== Ybx3 Y-box-binding protein 3, Mus musculus (entries 1 to 246 of 493) ==

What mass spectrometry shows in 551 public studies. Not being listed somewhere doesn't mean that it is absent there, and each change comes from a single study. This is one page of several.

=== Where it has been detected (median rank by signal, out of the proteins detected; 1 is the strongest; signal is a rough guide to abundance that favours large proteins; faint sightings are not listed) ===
- round spermatids  #24 of 5200 (1 study)
- E0771 cells  #130 of 6000 (1 study)
- orthotopic ovarian tumor  #64 of 930 (1 study)
- hepatoma cells  #260 of 8600 (1 study)
- oocytes  #150 of 2000 (9 studies, middle half 120 to 340)
- tenocytes  #310 of 6200 (1 study)
- paw skin  #350 of 6900 (2 studies, 110 to 580)
- LM3 cells  #320 of 5800 (1 study)
- Pfa1 cells  #270 of 4100 (1 study)
- soleus muscle  #310 of 4200 (7 studies, 180 to 870)
- pancreatic cancer cells  #420 of 7100 (1 study)
- mini-oocytes  #390 of 6000 (1 study)
- colon (Mus musculus with Citrobacter rodentium)  #360 of 4700 (1 study)
- Paneth cells (Mus musculus with Salmonella enterica)  #360 of 4600 (1 study)
- Paneth cells  #370 of 4600 (1 study)
- granulosa cells  #310 of 3200 (1 study)
- neuroblastoma tumor  #520 of 8200 (2 studies, 430 to 610)
- Hepa 1-6 cells  #460 of 6100 (2 studies, 410 to 500)
- BV-2 cells  #470 of 6000 (5 studies, 300 to 1100)
- cancer-associated fibroblasts  #460 of 5500 (1 study)
- primary myoblasts  #390 of 4100 (1 study)
- rectus femoris muscle  #320 of 2700 (1 study)
- preCFU-E bone marrow progenitors  #430 of 4400 (1 study)
- cytotoxic T cells  #530 of 6600 (5 studies, 440 to 1400)
- Th2 cells  #570 of 7200 (2 studies, 540 to 590)
- full-grown oocytes  #390 of 3200 (2 studies, 180 to 590)
- MEF cells  #490 of 5100 (1 study)
- back skin  #420 of 3600 (1 study)
- testis  #510 of 5200 (9 studies, middle half 200 to 860)
- cultured microglia  #590 of 7000 (1 study)
- pancreas  #620 of 7400 (2 studies, 360 to 880)
- Pfa1 embryonic fibroblasts  #310 of 1900 (1 study)
- CLU177 cells  #460 of 4100 (1 study)
- BMA3.1A7 cells  #550 of 5500 (1 study)
- hematopoietic progenitor cells  #610 of 6600 (1 study)
- triceps brachii muscle  #350 of 2000 (1 study)
- renal proximal tubule cells  #360 of 2000 (1 study)
- pancreatic cancer organoids  #580 of 5100 (1 study)
- muscle-tendon junction  #480 of 3400 (1 study)
- proximal colon  #650 of 5900 (1 study)
- distal colon  #670 of 6000 (1 study)
- cardiac outflow tract  #690 of 6200 (1 study)
- blood progenitor cells  #810 of 8300 (1 study)
- CD8+ T cells  #730 of 6500 (14 studies, middle half 440 to 1500)
- gastrocnemius muscle  #470 of 2700 (7 studies, 200 to 860)
- Hoxb8 progenitor cells  #630 of 4800 (1 study)
- trachea  #340 of 1300 (1 study)
- skeletal muscle fibers  #370 of 1500 (3 studies, 340 to 420)
- ileum  #750 of 6100 (1 study)
- skeletal muscle  #530 of 3000 (18 studies, middle half 440 to 830)
- kidney medullary cells  #660 of 4200 (1 study)
- tibialis anterior muscle  #450 of 1900 (4 studies, 350 to 970)
- cerebrospinal fluid  #540 of 2800 (1 study)
- activated B cells  #910 of 7800 (2 studies, 240 to 1600)
- intestinal epithelial cells  #910 of 7300 (1 study)
- C2C12 cells  #840 of 6100 (2 studies, 620 to 1100)
- quadriceps muscle  #680 of 4000 (3 studies, 490 to 720)
- leukemia stem cells  #840 of 6100 (2 studies, 550 to 1100)
- MPC3 cells  #550 of 2500 (1 study)
- small cell lung cancer cells  #840 of 5700 (1 study)
- cornea  #370 of 1100 (1 study)
- J774A.1 cells  #860 of 5900 (1 study)
- retina  #690 of 3800 (14 studies, middle half 380 to 820)
- skin  #580 of 2700 (3 studies, 400 to 920)
- germinal vesicle oocytes  #690 of 3800 (2 studies, 400 to 980)
- fibroblasts  #900 of 6400 (2 studies, 340 to 1500)
- Renca cells  #340 of 920 (1 study)
- C2C12 myoblasts  #470 of 1700 (1 study)
- preMegE bone marrow progenitors  #750 of 4200 (1 study)
- C2C12 myotubes  #730 of 3800 (3 studies, 250 to 930)
- natural killer cells  #810 of 4600 (2 studies, 450 to 1200)
- NIH-3T3 cells  #820 of 4600 (8 studies, middle half 600 to 950)
- embryonic stem cells  #870 of 5000 (25 studies, middle half 630 to 1200)
- blastocyst  #690 of 3100 (4 studies, 550 to 790)
- cardiac endothelial cells  #580 of 2100 (1 study)
- ovary  #1100 of 7900 (1 study)
- abscess interface (Mus musculus with Staphylococcus aureus)  #590 of 2200 (1 study)
- osteoclasts  #740 of 3400 (1 study)
- MutuDC cells  #1000 of 6400 (1 study)
- muscle satellite cells  #670 of 2700 (1 study)
- MC3T3 cells  #280 of 480 (1 study)
- Neuro-2a cells  #940 of 5200 (4 studies, 260 to 1100)
- embryonic fibroblasts  #920 of 4800 (26 studies, middle half 540 to 1100)
- kidney abscess (Mus musculus with Staphylococcus aureus)  #610 of 2100 (1 study)
- Ba/F3 cells  #980 of 4900 (3 studies, 940 to 2200)
- muscle stem cells  #1100 of 5900 (2 studies, 800 to 1400)
- bone marrow inflammatory monocytes  #1200 of 6700 (1 study)
- skeletal muscle endothelial cells  #420 of 810 (1 study)
- posterior presomitic mesoderm  #1300 of 7400 (1 study)
- ML-1 cells  #1200 of 7000 (1 study)
- heart endothelial cells  #430 of 820 (1 study)
- lung endothelial cells  #460 of 900 (1 study)
- lung tumor-derived cells  #650 of 1800 (1 study)
- saliva  #810 of 2700 (1 study)
- activated splenocytes  #1100 of 5000 (1 study)
- jejunum  #1300 of 6700 (2 studies, 820 to 1800)
- forepaw  #940 of 3500 (1 study)
- kidney cortex  #670 of 1800 (1 study)
- AML12 cells  #1200 of 5600 (2 studies, 1100 to 1200)
- CGR8 cells  #1300 of 6000 (1 study)
- CD4+ T cells  #1400 of 7100 (5 studies, 500 to 3800)
- RAW264.7 cells  #1200 of 5100 (4 studies, 890 to 1800)
- sublingual gland  #1000 of 3900 (1 study)
- anterior presomitic mesoderm  #1500 of 7500 (1 study)
- immortalized bone marrow-derived macrophages  #1100 of 4400 (5 studies, 670 to 1400)
- head  #1300 of 5800 (1 study)
- lineage-negative bone marrow cells  #1100 of 4000 (1 study)
- mast cells  #1400 of 6600 (1 study)
- muscle  #1000 of 3500 (2 studies, 920 to 1100)
- bone marrow  #1400 of 6200 (3 studies, 930 to 1800)
- RIL-175 cells  #760 of 1900 (1 study)
- neural progenitor cells  #1200 of 4600 (2 studies, 1100 to 1300)
- neural stem cells  #1100 of 4000 (3 studies, 790 to 1600)
- EpH4 cells  #760 of 1800 (1 study)
- left ventricle  #1300 of 4900 (3 studies, 1100 to 1800)
- reticulocytes  #800 of 2000 (1 study)
- tendon  #1100 of 3600 (1 study)
- embryo  #1300 of 5400 (2 studies, 1200 to 1500)
- mammary tumor cells  #950 of 2800 (2 studies, 360 to 1500)
- rod photoreceptors  #590 of 1100 (1 study)
- AML cells  #1400 of 5600 (1 study)
- bEnd.3 cells  #1400 of 5300 (2 studies, 1100 to 1600)
- right ventricle  #1300 of 4800 (4 studies, 1200 to 2300)
- femur  #1500 of 6200 (1 study)
- somites  #1600 of 7500 (1 study)
- intestinal organoids  #1300 of 4600 (3 studies, 760 to 1300)
- colon  #1500 of 6100 (6 studies, 590 to 2300)
- left atrium  #1400 of 5300 (2 studies, 1100 to 1600)
- thymus  #1700 of 7900 (2 studies, 1300 to 2100)
- retinal progenitor cells  #1300 of 4700 (1 study)
- pelvis  #1500 of 6100 (1 study)
- cortical cultures  #640 of 1100 (1 study)
- mIMCD-3 cells  #1400 of 5100 (2 studies, 720 to 2100)
- right atrium  #1500 of 5500 (2 studies, 1100 to 1800)
- metaphase II oocytes  #800 of 1600 (1 study)
- gastruloids  #1400 of 5000 (1 study)
- CT26 cells  #920 of 2100 (1 study)
- intestine  #1700 of 7600 (3 studies, 560 to 2300)
- NCU10K cells  #1200 of 3600 (1 study)
- small intestine epithelium  #1300 of 4200 (2 studies, 1000 to 1600)
- B16-F10 cells  #1700 of 7400 (1 study)
- large intestine  #1700 of 7300 (1 study)
- activated T cells  #980 of 2300 (1 study)
- hepatocytes  #1700 of 6600 (3 studies, 810 to 2100)
- cortical neurons  #1600 of 5800 (6 studies, 860 to 3700)
- pre-B cells  #1200 of 3000 (2 studies, 680 to 1600)
- adipose tissue  #1700 of 6500 (1 study)
- immortalized macrophages  #1300 of 3400 (2 studies, 1200 to 1300)
- blood plasma  #1100 of 2400 (1 study)
- MII oocytes  #1600 of 5200 (3 studies, 870 to 2400)
- cecum  #1400 of 4200 (1 study)
- late 1-cell embryo  #1600 of 5200 (2 studies)
- colon crypt stem cells  #900 of 1600 (1 study)
- induced regulatory T cells  #1400 of 3800 (1 study)
- 3T3-L1 adipocytes  #1200 of 3000 (1 study)
- sciatic nerve  #1700 of 5500 (6 studies, 1400 to 2200)
- spleen  #2000 of 7500 (9 studies, middle half 1900 to 2500)
- activated CD4+ T cells  #1600 of 4600 (2 studies, 1300 to 1900)
- colon absorptive progenitor cells  #960 of 1600 (1 study)
- lymph node fibroblastic reticular cells  #1300 of 2800 (1 study)
- dorsal root ganglion  #2100 of 7900 (3 studies, 1500 to 2800)
- gonadal white adipocytes  #2100 of 7600 (1 study)
- peritoneal macrophages  #2000 of 6800 (1 study)
- pancreatic islets  #2100 of 7200 (4 studies, 1500 to 3100)
- primary hepatocytes  #1800 of 4900 (2 studies, 1000 to 2500)
- cortical GFP-negative cells  #1600 of 3900 (2 studies, 1400 to 1800)
- Hoxb8-FL cells  #1300 of 2600 (1 study)
- TtT/GF cells  #1100 of 2000 (1 study)
- cortical neurons (Mus musculus with West Nile virus)  #1800 of 4800 (1 study)
- KP-1 cells  #1600 of 3600 (1 study)
- forearm bone  #2100 of 6400 (1 study)
- pancreatic epithelial cells  #1900 of 5400 (1 study)
- GT1-7 cells  #1600 of 3700 (1 study)
- heart infarct border zone  #1400 of 2900 (1 study)
- colonic mucus  #1000 of 1500 (1 study)
- submandibular gland  #1600 of 3900 (1 study)
- glomerulus  #2100 of 6100 (3 studies, 1900 to 2900)
- LLC cells  #2000 of 5500 (1 study)
- KPK cells  #1600 of 3700 (1 study)
- stomach  #2300 of 7700 (3 studies, 1000 to 4300)
- pericytes  #1900 of 5000 (1 study)
- peripheral nerve  #1500 of 2900 (1 study)
- bone marrow-derived macrophages  #2200 of 6200 (7 studies, 610 to 4100)
- aorta  #1800 of 4400 (3 studies, 1600 to 2500)
- thoracic aorta  #2500 of 7900 (1 study)
- glomerular endothelial cells  #1800 of 4000 (1 study)
- skin fibroblasts  #2100 of 5400 (1 study)
- lung tumor  #2000 of 5000 (2 studies, 1300 to 2700)
- spinal cord neural stem cells  #2100 of 5400 (1 study)
- lung fibroblasts  #2400 of 7100 (1 study)
- tail tendon  #1400 of 2300 (1 study)
- diaphragm  #2300 of 6100 (1 study)
- heart  #1900 of 4200 (21 studies, middle half 1300 to 2100)
- brown adipose tissue  #2100 of 5300 (6 studies, 1500 to 3200)
- circle of Willis  #1800 of 4000 (1 study)
- T-cell blasts  #1900 of 4100 (1 study)
- lung  #2300 of 6300 (14 studies, middle half 1200 to 3400)
- nucleus pulposus  #1900 of 4300 (1 study)
- B16 cells  #2200 of 5600 (1 study)
- small intestine  #2300 of 6000 (2 studies, 1100 to 3500)
- peritoneal exudate cells  #2100 of 4700 (1 study)
- brain endothelial cells  #2000 of 4300 (5 studies, 1300 to 3300)
- subcutaneous adipose tissue  #2400 of 6200 (2 studies, 1400 to 3400)
- gonadal adipose tissue  #2400 of 6400 (1 study)
- bone marrow monocytes  #2000 of 4100 (1 study)
- visceral adipose tissue  #2500 of 6300 (2 studies, 1200 to 3700)
- subcutaneous white adipose tissue  #2400 of 6100 (3 studies, 1700 to 2900)
- cerebellum  #2500 of 6300 (4 studies, 1300 to 4500)
- lung adenocarcinoma cells  #2300 of 5500 (1 study)
- kidney  #2600 of 6700 (11 studies, middle half 1200 to 3800)
- oocytes and preimplantation embryos  #1600 of 2600 (1 study)
- heart left ventricle  #2100 of 4200 (3 studies, 1500 to 3300)
- iKras PDAC cells  #2300 of 5100 (1 study)
- B cells  #2300 of 4700 (2 studies, 2100 to 2400)
- prostate  #1800 of 3100 (2 studies, 1600 to 2100)
- Th17 cells  #1900 of 3100 (1 study)
- liver sinusoidal endothelial cells  #2700 of 6500 (1 study)
- bone marrow-derived dendritic cells  #1900 of 3200 (1 study)
- colon epithelial cells  #2300 of 4700 (4 studies, 560 to 2900)
- neural retina  #2700 of 6200 (2 studies, 1100 to 4300)
- bone marrow pro/pre-B cells  #2200 of 4200 (1 study)
- IMG microglial cells  #3100 of 7700 (2 studies, 2800 to 3300)
- colon epithelium (Mus musculus with Citrobacter rodentium)  #2800 of 6300 (1 study)
- liver  #2600 of 5400 (40 studies, middle half 1800 to 3500)
- γδT17 cells  #2800 of 6100 (1 study)
- neocortex  #2600 of 5100 (1 study)
- mesangial cells  #2200 of 3500 (1 study)
- Hoxb8-derived macrophages  #2600 of 5100 (2 studies, 1100 to 4200)
- brainstem  #2200 of 3300 (1 study)
- liver endothelial cells  #2400 of 4100 (1 study)
- inhibitory forebrain neurons  #2400 of 3800 (1 study)
- lymph node T cells  #3300 of 7000 (1 study)
- hippocampal neurons  #3500 of 7300 (2 studies, 2500 to 4500)
- podocytes  #3100 of 5500 (2 studies, 1900 to 4300)
- splenic red pulp macrophages  #3400 of 6400 (1 study)
- intestinal crypts  #2800 of 4100 (1 study)
- embryo head  #3700 of 7400 (1 study)
- calvaria  #2900 of 4600 (1 study)
- hypothalamus  #3500 of 6600 (2 studies, 3300 to 3700)
- embryonic cerebral cortex  #3400 of 6200 (2 studies, 3200 to 3700)
- spinal cord  #3300 of 5300 (2 studies, 1900 to 4600)
- epididymal white adipose tissue  #3500 of 6200 (3 studies, 3000 to 4600)
- forebrain excitatory neurons  #3100 of 4700 (1 study)
- pluripotent stem cells  #3800 of 7000 (1 study)
- brain  #4000 of 7500 (6 studies, 880 to 5200)
- peritoneal mast cells  #3200 of 4700 (1 study)